**Homo sapiens LRIG2 – Leucine-rich repeats and immunoglobulin-like domains protein 2**

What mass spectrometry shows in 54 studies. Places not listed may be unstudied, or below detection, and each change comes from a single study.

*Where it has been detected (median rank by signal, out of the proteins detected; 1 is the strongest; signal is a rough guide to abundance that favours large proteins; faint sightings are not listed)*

  D283 Med cells | #3300 of 9600 (1 study)
  KYSE-270 cells | #3100 of 8300 (1 study)
  COR-L24 cells | #3300 of 8500 (1 study)
  Ewing sarcoma cells | #3500 of 7300 (1 study)
  embryonic stem cells | #4500 of 9000 (1 study)
  H460 cells | #4100 of 6500 (1 study)
  HEK293T cells | #4200 of 6800 (2 studies, 3700 to 4700)
  induced pluripotent stem cells | #4600 of 8100 (5 studies, 3200 to 5600)
  LM2 cells | #4500 of 7100 (1 study)
  embryoid bodies | #5300 of 9500 (1 study)
  induced neurons | #4800 of 8000 (2 studies, 4200 to 5400)
  MDA-MB-468 cells | #5700 of 11000 (1 study)
  foreskin fibroblasts | #5300 of 9000 (1 study)
  iPSC-derived dopaminergic neurons | #5600 of 8800 (1 study)
  HEK293 cells | #5500 of 8300 (2 studies, 5100 to 6000)
  iPSC-derived cardiomyocytes | #6400 of 11000 (1 study)
  NCI-H660 cells | #6200 of 9500 (1 study)
  MDA-MB-231 cells | #6400 of 9400 (1 study)
  prostate cancer cells | #6600 of 9600 (1 study)
  1321N1 cells | #7200 of 11000 (1 study)

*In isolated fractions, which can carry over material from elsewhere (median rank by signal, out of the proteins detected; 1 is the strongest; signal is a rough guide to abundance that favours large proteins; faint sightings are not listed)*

  HEK293T cells, REEP5-positive ER membrane vesicles | #890 of 3700 (1 study)

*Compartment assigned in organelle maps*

  nuclear outer membrane-endoplasmic reticulum membrane network (UniProt gives cell membrane and cytoplasm) | HEK293 cells
  endoplasmic reticulum (UniProt gives cell membrane and cytoplasm) | HEK293 cells

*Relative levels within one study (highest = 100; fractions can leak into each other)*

  soft tissue cancer cell lines 100, bone cancer cell lines 79, prostate cancer cell lines 64, urinary tract cancer cells 60, down to pleura cancer cell lines 28
  KYSE-270 cells 100, COR-L24 cells 89, SU.86.86 cells 6
  fractions of HEK293T cells: REEP5-positive ER membrane vesicles 100, microsomes 18, whole 11

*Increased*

  FBL knockdown vs scrambled control, 96 h — cultured human cells — 1.5x (n=3)
  STM METTL3 inhibitor vs DMSO — cultured human cells — 1.4x (n=4)
  14 days of differentiation (PBS) vs undifferentiated — human neural stem cells differentiated in culture for 14 days vs human neural stem cells in culture — 1.8x (n=3)
  CB039 (24 h) vs DMSO — human HCT-116 colon cancer cells — 1.8x (n=4)
  auxin-induced UPF1 depletion (6 h) vs DMSO — human HCT116 cells with auxin-inducible degron-tagged UPF1 — 2x (n=4)
  auxin-induced UPF1 depletion (12 h) vs DMSO — human HCT116 cells with auxin-inducible degron-tagged UPF1 — 2.1x (n=3)
  auxin-induced UPF1 depletion (15 h) vs DMSO — human HCT116 cells with auxin-inducible degron-tagged UPF1 — 2.8x (n=5)
  auxin-induced UPF1 depletion (18 h) vs DMSO — human HCT116 cells with auxin-inducible degron-tagged UPF1 — 2.9x (n=5)
  auxin-induced UPF1 depletion (24 h) vs DMSO — human HCT116 cells with auxin-inducible degron-tagged UPF1 — 4x (n=4)
  chronic heat stress 39 °C for 4 days vs 37 °C, Hsp90α knockout — human HEK293T cells — 1.9x (n=3)
  chronic heat stress 39 °C for 4 days vs 37 °C, Hsp90β knockout — human HEK293T cells — 2.5x (n=3)
  MVA infection with cytosine arabinoside (18 h) vs mock-infected — human HFFF-TERT telomerase-immortalised foreskin fibroblasts — 1.8x (n=2)
  Torin2 (24 h) vs DMSO — human HMC3 microglial cells — 4x (n=3)
  iPSC 201B7 vs parental dermal fibroblasts — human induced pluripotent stem cells 201B7 vs human dermal fibroblasts HDF1388 in culture — 2.3x (n=3)
  day 11 of differentiation vs day 0 iPSCs — human Ff-I01 iPSCs differentiated into hepatocyte-like cells in 2D culture — 1.7x (n=3)
  day 13 of differentiation vs day 0 iPSCs — human Ff-I01 iPSCs differentiated into hepatocyte-like cells in 2D culture — 1.6x (n=3)
  CDS2 knockout vs control sgRNA — human K562 leukemia cells — 1.6x (n=4)
  ATP6V1E1 knockdown vs non-targeting control — lysosomes isolated by Lyso-IP from human K562 CRISPRi cells (total lysosomal extract) — 2.6x (n=3)
  large cell neuroendocrine carcinoma vs adenocarcinoma — early-stage non-small cell lung cancer tumours — 1.4x (n=10)
  DOT1L inhibitor plus EZH2 inhibitor vs DMSO — human OCI-Ly18 diffuse large B cell lymphoma cells — 1.7x (n=4)
  JNJ-64619178 plus indisulam (96 h) vs DMSO — human PSN1 pancreatic cancer cells — 1.6x (n=8)
  day 3 vs day 0 of neuronal induction, 2D culture — human ReNcell neural stem cells differentiated into neurons — 1.8x (n=2)
  CTCF degradation by IAA (48 h) vs untreated — human SEM B-cell acute lymphoblastic leukemia cells carrying an auxin-inducible degron on CTCF — 1.9x (n=3)
  EZH2 inhibitor vs DMSO — human SU-DHL-6 diffuse large B cell lymphoma cells — 1.8x (n=4)
  DOT1L inhibitor plus EZH2 inhibitor vs DMSO — human SU-DHL-6 diffuse large B cell lymphoma cells — 1.8x (n=4)

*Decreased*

  COVID-19 patients vs healthy controls — high-abundance-protein-depleted serum from adult humans — 1.6x (n=7)
  embryoid body differentiation vs undifferentiated stem cells — embryoid bodies differentiated from human HS980 embryonic stem cells vs human HS980 embryonic stem cells — 1.4x (n=3)
  MVA infection (12 h) vs mock-infected — human HFFF-TERT telomerase-immortalised foreskin fibroblasts — 2x (n=2)
  MVA infection (18 h) vs mock-infected — human HFFF-TERT telomerase-immortalised foreskin fibroblasts — 2x (n=2)
  replicative senescent vs proliferative, both ATP-supplemented — NP-40-soluble fraction of human IMR90 lung fibroblasts — 3.1x (n=4)
  Inflachromene (5 days) vs untreated — proliferative early-passage human IMR90 lung fibroblasts — 1.8x (n=3)
  hydrogen peroxide (2 h, lysed 24 h later) vs untreated — proliferative early-passage human IMR90 lung fibroblasts — 1.9x (n=3)
  induced hepatocytes vs iPSCs, both control — induced hepatocytes differentiated from human iPSCs in culture vs human induced pluripotent stem cells — quantified only in iPSC control (n=5)
  day 1 vs day 0 of neuronal differentiation — H9 human embryonic stem cells differentiating into induced neurons by NGN2 induction — 1.4x (n=2)
  day 2 vs day 0 of neuronal differentiation — H9 human embryonic stem cells differentiating into induced neurons by NGN2 induction — 1.5x (n=2)
  day 4 vs day 0 of neuronal differentiation — H9 human embryonic stem cells differentiating into induced neurons by NGN2 induction — 1.5x (n=2)
  day 6 vs day 0 of neuronal differentiation — H9 human embryonic stem cells differentiating into induced neurons by NGN2 induction — 1.5x (n=2); this study has 3 more such comparisons
  day 17 of differentiation vs day 0 — human induced pluripotent stem cells differentiated into keratinocytes in culture — 2.4x (n=5)
  day 3 of neuronal differentiation vs undifferentiated iPSCs — human KOLF2.1J iPSCs differentiated into neurons in culture — 1.5x (n=5)
  HSV-1 (MOI 0.1, 5 days) vs mock infection — human iPSC-derived (KOLF2.1J) neurons differentiated for 21 days — 2x (n=3)
  HSV-1 (MOI 1, 5 days) vs mock infection — human iPSC-derived (KOLF2.1J) neurons differentiated for 21 days — 1.9x (n=3)
  compound T (48 h) vs DMSO — human LNCaP cells — 1.6x (n=3)
  CL1-5 cell line vs CL1-0 cell line — membrane proteins from human lung adenocarcinoma cell lines — 2x (n=3)
  10 µM TBBPA vs DMSO (8 days) — in vitro differentiated human SGBS adipocytes — 1.5x (n=4)
  MVA infection (12 h) vs mock-infected (12 h) — PMA-differentiated human THP-1 macrophages — 1.8x (n=2)
  MVA infection with cytosine arabinoside (12 h) vs mock-infected (12 h) — PMA-differentiated human THP-1 macrophages — 1.9x (n=2)
  heat-inactivated MVA (12 h) vs mock-infected (12 h) — PMA-differentiated human THP-1 macrophages — 1.7x (n=2)

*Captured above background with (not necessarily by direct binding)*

  FLAG-SPSB1 pull-down vs empty vector pull-down — anti-FLAG pull-downs from human 293FT cells — quantified only in SPSB1 bait (n=4)
  IL-23alpha co-IP vs empty vector, both UV-irradiated — co-immunoprecipitates from transfected human cells — quantified only in IL-23alpha wt UV (n=3)
  ALFA-calnexin pull-down vs empty vector pull-down — anti-ALFA pull-downs from human HEK293T CNX knockout cells — quantified only in ALFA-CNX (n=3)
  wild-type ZFP36L1-APEX2 pull-down vs GFP-APEX2 control — streptavidin pull-downs of APEX2-labelled proteins from human HEK293T cells expressing APEX2 fusion constructs — 4.1x (n=3)
  TurboID-TMEM120A vs TurboID-NES — streptavidin pull-downs from ER membrane fractions of human HEK293T cells treated with oleic acid — 11x (n=3)

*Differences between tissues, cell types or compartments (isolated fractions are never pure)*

  membrane/organelle fraction vs cytosol, resting cells — Homo sapiens CD4+ T cells — 3.8x higher (n=3)
  foreskin fibroblasts vs H9 embryonic stem cells — Homo sapiens — 1.3x lower (n=3)
  microsomes vs cell lysate — human HEK293T cells expressing cleavable epitope-tagged REEP5 — 1.7x higher (n=3)
  nucleus vs cytosol — human neural stem cells — 1.8x higher (n=4)